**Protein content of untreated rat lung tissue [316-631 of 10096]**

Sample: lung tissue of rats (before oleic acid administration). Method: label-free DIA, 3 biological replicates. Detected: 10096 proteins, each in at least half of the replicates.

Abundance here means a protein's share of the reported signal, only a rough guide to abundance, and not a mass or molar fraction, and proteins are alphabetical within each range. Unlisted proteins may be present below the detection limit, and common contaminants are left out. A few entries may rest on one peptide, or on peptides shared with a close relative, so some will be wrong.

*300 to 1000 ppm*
- Low molecular weight phosphotyrosine protein phosphatase (Acp1)
- Alpha-actinin-1 (Actn1)
- Actin-related protein 2 (Actr2)
- Aldo-keto reductase family 1 member A1 (Akr1a1)
- 3-alpha-hydroxysteroid dehydrogenase (Akr1c9)
- Protein AMBP (Ambp)
- AP-1 complex subunit beta-1 (Ap1b1)
- AP-1 complex subunit mu-1 (Ap1m1)
- AP-2 complex subunit alpha-2 (Ap2a2)
- Apolipoprotein A-I (Apoa1)
- Aquaporin-1 (Aqp1)
- ADP-ribosylation factor 4 (Arf4)
- Rho GTPase activating protein 1 (Arhgap1)
- ADP-ribosylation factor-like protein 8B (Arl8b)
- Actin-related protein 2/3 complex subunit 2 (Arpc2)
- ATP synthase F(1) complex subunit epsilon, mitochondrial (Atp5f1e)
- Basal cell adhesion molecule (Bcam)
- Biglycan (Bgn)
- Carbonic anhydrase 3 (Ca3)
- Carbonic anhydrase 4 (Ca4)
- Non-muscle caldesmon (Cald1)
- Calpain small subunit 1 (Capns1)
- F-actin-capping protein subunit alpha-1 (Capza1)
- F-actin-capping protein subunit alpha-2 (Capza2)
- F-actin-capping protein subunit beta (Capzb)
- T-complex protein 1 subunit gamma (Cct3)
- T-complex protein 1 subunit theta (Cct8)
- CD34 molecule (Cd34)
- Cell adhesion molecule CEACAM1 (Ceacam1)
- Carboxylesterase 1C (Ces1c)
- Carboxylic ester hydrolase (Ces1dl1)
- Chloride intracellular channel protein 1 (Clic1)
- Clathrin light chain A (Clta)
- Calponin-3 (Cnn3)
- Coronin-1A (Coro1a)
- Cytochrome c oxidase subunit 6C-2 (Cox6c2)
- Citrate synthase, mitochondrial (Cs)
- Cystatin-B (Cstb)
- Cathepsin Z (Ctsz)
- Protein CutA (Cuta)
- Cytochrome P450 4B1 (Cyp4b1)
- Dolichyl-diphosphooligosaccharide--protein glycosyltransferase 48 kDa subunit (Ddost)
- Probable ATP-dependent RNA helicase DDX5 (Ddx5)
- Desmin (Des)
- Dihydrolipoyl dehydrogenase, mitochondrial (Dld)
- Dihydrolipoyllysine-residue succinyltransferase component of 2-oxoglutarate dehydrogenase complex, mitochondrial (Dlst)
- Dynamin-2 (Dnm2)
- Aspartyl aminopeptidase (Dnpep)
- Cytoplasmic dynein 1 heavy chain 1 (Dync1h1)
- Enoyl-CoA hydratase, mitochondrial (Echs1)
- Eukaryotic initiation factor 4A-III (Eif4a3)
- Peptidyl-cysteine S-nitrosylase GAPDH (ENSRNOG00000069655)
- EWS RNA-binding protein 1 (Ewsr1)
- Fatty acid-binding protein, heart (Fabp3)
- Fibulin-5 (Fbln5)
- FERM domain containing kindlin 2 (Fermt2)
- Fibrinogen alpha chain (Fga)
- peptidylprolyl isomerase (Fkbp2)
- Glucosidase II alpha subunit (Ganab)
- GTPase IMAP family member 4 (Gimap4)
- Guanine nucleotide-binding protein G(I)/G(S)/G(O) subunit gamma-5 (Gng5)
- Aspartate aminotransferase, mitochondrial (Got2)
- Glutathione peroxidase 1 (Gpx1)
- Glutathione S-transferase Mu 1 (Gstm1)
- Guanylate cyclase soluble subunit alpha-1 (Gucy1a1)
- Glycogenin-1 (Gyg1)
- Hydroxyacyl-coenzyme A dehydrogenase, mitochondrial (Hadh)
- Hepatoma-derived growth factor (Hdgf)
- High mobility group protein B2 (Hmgb2)
- Heterogeneous nuclear ribonucleoprotein C (Hnrnpc)
- Heterogeneous nuclear ribonucleoprotein K (Hnrnpk)
- Heterogeneous nuclear ribonucleoprotein L (Hnrnpl)
- Heterogeneous nuclear ribonucleoprotein M (Hnrnpm)
- Hippocalcin-like protein 1 (Hpcal1)
- Heat shock factor-binding protein 1 (Hsbp1)
- 11-beta-hydroxysteroid dehydrogenase 1 (Hsd11b1)
- Heat shock protein family A (Hsp70) member 12B (Hspa12b)
- Intercellular adhesion molecule 1 (Icam1)
- Isocitrate dehydrogenase [NADP] cytoplasmic (Idh1)
- Scaffold protein ILK (Ilk)
- MICOS complex subunit Mic60 (Immt)
- Integrin alpha-1 (Itga1)
- Integrin alpha 3 variant A (Itga3)
- Isovaleryl-CoA dehydrogenase, mitochondrial (Ivd)
- Potassium channel tetramerization domain containing 12 (Kctd12)
- Far upstream element-binding protein 2 (Khsrp)
- Galectin-1 (Lgals1)
- Lamin-B1 (Lmnb1)
- Tyrosine-protein kinase Lyn (Lyn)
- Amine oxidase [flavin-containing] B (Maob)
- Myristoylated alanine-rich C-kinase substrate (Marcks)
- Major vault protein (Mvp)
- Myosin-11 (Myh11)
- Myosin regulatory light polypeptide 9 (Myl9)
- Nucleosome assembly protein 1-like 4 (Nap1l4)
- Nucleolin (Ncl)
- Protein Niban 2 (Niban2)
- NPC intracellular cholesterol transporter 2 (Npc2)
- Nucleophosmin (Npm1)
- 2-oxoglutarate dehydrogenase complex component E1 (Ogdh)
- Parkinson disease protein 7 homolog (Park7)
- Alpha-parvin (Parva)
- Pyruvate dehydrogenase E1 component subunit beta, mitochondrial (Pdhb)
- PDZ and LIM domain protein 1 (Pdlim1)
- Platelet endothelial cell adhesion molecule (Pecam1)
- Prohibitin 1 (Phb1)
- Prohibitin-2 (Phb2)
- Serum paraoxonase/lactonase 3 (Pon3)
- Periostin (Postn)
- Peptidyl-prolyl cis-trans isomerase B (Ppib)
- Protein phosphatase 1 regulatory subunit 14A (Ppp1r14a)
- Thioredoxin-dependent peroxide reductase, mitochondrial (Prdx3)
- cAMP-dependent protein kinase catalytic subunit beta (Prkacb)
- cAMP-dependent protein kinase type I-alpha regulatory subunit (Prkar1a)
- Periaxin (Prx)
- Prosaposin (Psap)
- Proteasome subunit alpha type-4 (Psma4)
- Proteasome subunit beta type-4 (Psmb4)
- 26S proteasome regulatory subunit 4 (Psmc1)
- Proteasome activator complex subunit 2 (Psme2)
- Prostaglandin E synthase 3 (Ptges3)
- Serine/threonine-protein phosphatase 2A activator (Ptpa)
- Ras-related protein Rab-2A (Rab2a)
- Ras-related protein Rab-35 (Rab35)
- Ras-related protein Rab-3A (Rab3a)
- Ras-related protein Rab-6A (Rab6a)
- Ras-related protein Ral-B (Ralb)
- Ras-related protein Rap-1b (Rap1b)
- RNA-binding motif protein, X chromosome (Rbmx)
- Large ribosomal subunit protein uL1 (Rpl10a)
- Large ribosomal subunit protein uL11 (Rpl12)
- Large ribosomal subunit protein eL14 (Rpl14)
- Large ribosomal subunit protein eL15 (Rpl15)
- Large ribosomal subunit protein uL14 (Rpl23)
- Large ribosomal subunit protein uL3 (Rpl3)
- Large ribosomal subunit protein eL30 (Rpl30)
- Large ribosomal subunit protein eL38 (Rpl38)
- Large ribosomal subunit protein uL4 (Rpl4)
- Large ribosomal subunit protein eL6 (Rpl6)
- Large ribosomal subunit protein uL30 (Rpl7)
- Ab2-073 (Rpl7-ps3)
- Large ribosomal subunit protein uL10 (Rplp0)
- Small ribosomal subunit protein eS10 (Rps10)
- 40S ribosomal protein S12 (Rps12l11)
- Small ribosomal subunit protein uS15 (Rps13)
- Small ribosomal subunit protein uS9 (Rps16)
- Small ribosomal subunit protein eS19 (Rps19)
- Small ribosomal subunit protein uS5 (Rps2)
- Small ribosomal subunit protein eS25 (Rps25)
- Small ribosomal subunit protein eS27-like (Rps27l)
- Ras-related protein R-Ras (Rras)
- Ras suppressor protein 1 (Rsu1)
- RT1 class Ia, locus A1 (RT1-A1)
- Sterol carrier protein 2 (Scp2)
- Septin-4 (Septin4)
- Serine protease inhibitor A3K (Serpina3k)
- Splicing factor proline and glutamine rich (Sfpq)
- Mitochondrial 2-oxoglutarate/malate carrier protein (Slc25a11)
- Solute carrier family 25 member 3 (Slc25a3)
- Small nuclear ribonucleoprotein Sm D3 (Snrpd3)
- Sorting nexin-3 (Snx3)
- Superoxide dismutase [Mn], mitochondrial (Sod2)
- SPARC (Sparc)
- Sulfide quinone oxidoreductase (Sqor)
- Sorcin (Sri)
- Serine/arginine-rich splicing factor 1 (Srsf1)
- Serine/arginine-rich splicing factor 2 (Srsf2)
- Serine and arginine rich splicing factor 7 (Srsf7)
- Stress-induced-phosphoprotein 1 (Stip1)
- Succinate--CoA ligase [ADP/GDP-forming] subunit alpha, mitochondrial (Suclg1)
- Heterogeneous nuclear ribonucleoprotein Q (Syncrip)
- TAR DNA-binding protein 43 (Tardbp)
- Thrombomodulin (Thbd)
- Thymosin beta-4 (Tmsb4x)
- Troponin T, cardiac muscle (Tnnt2)
- Thiosulfate sulfurtransferase (Tst)
- Transthyretin (Ttr)
- Ubiquitin-like modifier-activating enzyme 1 (Uba1)
- Ubiquitin-fold modifier 1 (Ufm1)
- Cytochrome b-c1 complex subunit 1, mitochondrial (Uqcrc1)
- Cytochrome b-c1 complex subunit 2, mitochondrial (Uqcrc2)
- Non-selective voltage-gated ion channel VDAC2 (Vdac2)
- Xaa-Pro aminopeptidase 2 (Xpnpep2)
- 14-3-3 protein beta/alpha (Ywhab)
- Zyxin (Zyx)

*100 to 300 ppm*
- ABC-type oligopeptide transporter ABCB9 (Abcb9)
- Long-chain specific acyl-CoA dehydrogenase, mitochondrial (Acadl)
- Medium-chain specific acyl-CoA dehydrogenase, mitochondrial (Acadm)
- Alpha-centractin (Actr1a)
- Alpha-adducin (Add1)
- Alcohol dehydrogenase 1 (Adh1)
- Afamin (Afm)
- Adenylate kinase 2, mitochondrial (Ak2)
- GTP:AMP phosphotransferase AK3, mitochondrial (Ak3)
- Methylmalonate-semialdehyde/malonate-semialdehyde dehydrogenase [acylating], mitochondrial (Aldh6a1)
- Acidic leucine-rich nuclear phosphoprotein 32 family member A (Anp32a)
- Annexin (Anxa11)
- Annexin A8 (Anxa8)
- AP-2 complex subunit beta (Ap2b1)
- Acid ceramidase (Asah1)
- ATP synthase peripheral stalk subunit OSCP, mitochondrial (Atp5po)
- Beta-2-microglobulin (B2m)
- Barrier-to-autointegration factor (Banf1)
- Phosphoglycerate mutase (Bpgm)
- Cell adhesion molecule 1 (Cadm1)
- Cullin-associated NEDD8-dissociated protein 1 (Cand1)
- Caveolin-2 (Cav2)
- Carbonyl reductase [NADPH] 1 (Cbr1)
- T-complex protein 1 subunit beta (Cct2)
- T-complex protein 1 subunit delta (Cct4)
- T-complex protein 1 subunit eta (Cct7)
- CD48 antigen (Cd48)
- Claudin-5 (Cldn5)
- C-type lectin domain family 2 member D11 (Clec2d11)
- Collagen type VI alpha 2 chain (Col6a2)
- Coatomer subunit beta (Copb1)
- Coatomer subunit beta' (Copb2)
- Cytochrome c oxidase subunit 5B, mitochondrial (Cox5b)
- Cytochrome c oxidase subunit 7A2, mitochondrial (Cox7a2)
- Carboxypeptidase Q (Cpq)
- Alpha-crystallin B chain (Cryab)
- Cathepsin D (Ctsd)
- NADH-cytochrome b5 reductase 3 (Cyb5r3)
- Cytochrome c-1 (Cyc1)
- Cytochrome c, somatic (Cycs)
- Cytoplasmic FMR1-interacting protein (Cyfip1)
- N(G),N(G)-dimethylarginine dimethylaminohydrolase 1 (Ddah1)
- ATP-dependent RNA helicase DDX39A (Ddx39a)
- DnaJ homolog subfamily A member 2 (Dnaja2)
- Dihydropyrimidinase-related protein 3 (Dpysl3)
- Delta(3,5)-Delta(2,4)-dienoyl-CoA isomerase, mitochondrial (Ech1)
- Elongation factor 1-beta (Eef1b2)
- Elongation factor 1-gamma (Eef1g)
- Echinoderm microtubule-associated protein-like 2 (Eml2)
- Erythrocyte membrane protein band 4.1-like 2 (Epb41l2)
- Epoxide hydrolase 1 (Ephx1)
- Extended synaptotagmin-1 (Esyt1)
- Flavin-containing monooxygenase 1 (Fmo1)
- Guanine nucleotide-binding protein G(I)/G(S)/G(T) subunit beta-1 (Gnb1)
- Glycerol-3-phosphate dehydrogenase (Gpd1l1)
- Glucose-6-phosphate isomerase (Gpi)
- Glutathione S-transferase theta-2 (Gstt2)
- Histone H1.5 (H1-5)
- Histone H2B type 1-A (H2bc1)
- Heterogeneous nuclear ribonucleoprotein A1 (Hnrnpa1)
- Haptoglobin (Hp)
- Stress-70 protein, mitochondrial (Hspa9)
- Isocitrate dehydrogenase [NAD] subunit alpha, mitochondrial (Idh3a)
- Interferon-induced transmembrane protein 3 (ifitm3)
- Protein Red (Ik)
- Inositol monophosphatase 1 (Impa1)
- Inosine triphosphate pyrophosphatase (Itpa)
- Junction plakoglobin (Jup)
- Importin subunit beta-1 (Kpnb1)
- Lysosome-associated membrane glycoprotein 1 (Lamp1)
- Protein lin-7 homolog C (Lin7c)
- Amine oxidase [flavin-containing] A (Maoa)
- Mitogen-activated protein kinase 3 (Mapk3)
- Microsomal glutathione S-transferase 2 (Mgst2)
- Myosin-10 (Myh10)
- NADH dehydrogenase [ubiquinone] 1 alpha subcomplex subunit 13 (Ndufa13)
- NADH dehydrogenase [ubiquinone] 1 subunit C2 (Ndufc2)
- Ubiquitin-like protein NEDD8 (Nedd8)
- Neutrophilic granule protein (Ngp)
- proton-translocating NAD(P)(+) transhydrogenase (Nnt)
- Platelet-activating factor acetylhydrolase IB subunit alpha (Pafah1b1)
- Pyruvate dehydrogenase E1 component subunit alpha, somatic form, mitochondrial (Pdha1)
- 6-phosphogluconolactonase (Pgls)
- Phosphoglucomutase 2 (Pgm2)
- Phosphoglucomutase-like protein 5 (Pgm5)
- Plectin (Plec)
- Serum paraoxonase/arylesterase 2 (Pon2)
- Serine/threonine-protein phosphatase PP1-beta catalytic subunit (Ppp1cb)
- Protein phosphatase 3 catalytic subunit alpha (Ppp3ca)
- Prolargin (Prelp)
- Glucosidase 2 subunit beta (Prkcsh)
- Proteasome subunit alpha type-3 (Psma3)
- Proteasome subunit alpha type-6 (Psma6)
- 26S proteasome regulatory subunit 6B (Psmc4)
- Parathymosin (Ptms)
- Glycogen phosphorylase, brain form (Pygb)
- Ras-related protein Rab-10 (Rab10)
- Ras-related protein Rab-11B (Rab11b)
- Ras-related protein Rab-14 (Rab14)
- Radixin (Rdx)
- Ribonuclease inhibitor (Rnh1)
- Large ribosomal subunit protein eL20 (Rpl18a)
- Large ribosomal subunit protein eL24 (Rpl24)
- Large ribosomal subunit protein uL15 (Rpl27a)
- Large ribosomal subunit protein uL6 (Rpl9)
- Small ribosomal subunit protein uS17 (Rps11)
- Small ribosomal subunit protein uS12 (Rps23)
- Reticulon-4 (Rtn4)
- Protein S100-A4 (S100a4)
- Succinate dehydrogenase [ubiquinone] flavoprotein subunit, mitochondrial (Sdha)
- Signal peptidase complex catalytic subunit SEC11A (Sec11a)
- Protein transport protein Sec31A (Sec31a)
- Septin-9 (Septin9)
- Antithrombin-III (Serpinc1)
- Serpin H1 (Serpinh1)
- Splicing factor 1 (Sf1)
- Pulmonary surfactant-associated protein A (Sftpa1)
- Endophilin-A2 (Sh3gl1)
- S-phase kinase-associated protein 1 (Skp1)
- Band 3 anion transport protein (Slc4a1)
- Staphylococcal nuclease domain-containing protein 1 (Snd1)
- Stathmin (Stmn1)
- Tubulin-specific chaperone A (Tbca)
- T-complex protein 1 subunit alpha (Tcp1)
- Thrombospondin 1 (Thbs1)
- Transmembrane protein 43 (Tmem43)
- Tubulin alpha-1A chain (Tuba1a)
- Thioredoxin-like protein 1 (Txnl1)
- Complex III subunit 9 (Uqcr10)
- Cytochrome b-c1 complex subunit Rieske, mitochondrial (Uqcrfs1)
- Tryptophan--tRNA ligase, cytoplasmic (Wars1)